## Probable splicing factor, arginine/serine-rich 6 (rsp-6) in Caenorhabditis elegans

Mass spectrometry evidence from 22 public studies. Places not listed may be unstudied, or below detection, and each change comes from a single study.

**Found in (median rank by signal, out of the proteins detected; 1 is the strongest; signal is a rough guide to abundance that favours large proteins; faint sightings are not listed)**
  L4 larva [no. 470 of 6000 (1 study)]
  whole body [no. 620 of 5100 (5 studies, 440 to 1400)]
  embryo [no. 690 of 1900 (1 study)]
  gonad [no. 1000 of 2500 (1 study)]
  whole organism [no. 1400 of 4500 (5 studies, 660 to 2400)]
  whole animal [no. 1500 of 4300 (3 studies, 1300 to 1500)]
  adult worm [no. 1100 of 2100 (1 study)]
  intestine [no. 1300 of 2100 (1 study)]
  young adult [no. 2200 of 5200 (2 studies, 1300 to 3000)]
  dauer larva [no. 1700 of 3100 (1 study)]
  larva [no. 1800 of 3300 (1 study)]

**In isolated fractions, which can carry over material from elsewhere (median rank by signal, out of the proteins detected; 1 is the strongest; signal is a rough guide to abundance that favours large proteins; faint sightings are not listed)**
  L4 larva, mitochondria [no. 670 of 5900 (1 study)]

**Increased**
  single whole adult Caenorhabditis elegans worms | adult day 10 vs adult day 1 | 2.3× (n=10)
  single whole aged Caenorhabditis elegans worms | mobility class C vs mobility class A | quantified only in Class C (n=10)
  insoluble protein aggregates from Caenorhabditis elegans | day 6 vs day 0, wild type | 7.8× (n=3)
  soluble fraction of lysate from non-synchronized hsp-17 deletion Caenorhabditis elegans heated at 37 °C | added Sip1 vs no added chaperone | 1.5× (n=4)

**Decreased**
  whole adult C. elegans worms | day 5 vs day 1 of adulthood, wild type | 2× (n=4)

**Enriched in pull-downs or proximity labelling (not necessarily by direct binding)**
  oligo(dT) pull-downs from young adult wild-type Caenorhabditis elegans worms | UV-crosslinked vs non-crosslinked oligo(dT) capture, wild type | 38× (n=2)
  oligo(dT) pull-downs from young adult vhl-1(ok161) mutant Caenorhabditis elegans worms | UV-crosslinked vs non-crosslinked oligo(dT) capture, vhl-1(ok161) mutant | 8.5× (n=2)

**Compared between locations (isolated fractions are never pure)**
  Caenorhabditis elegans | gonad vs intestine, single-worm tissue | 1.6× higher (n=6)
  Caenorhabditis elegans | gonad vs intestine | 3.2× higher (n=3)

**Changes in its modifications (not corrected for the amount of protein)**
  S99 phosphorylation (Q18409): L1 larvae of Caenorhabditis elegans | daf-15 knockdown vs control | 23× lower (n=10)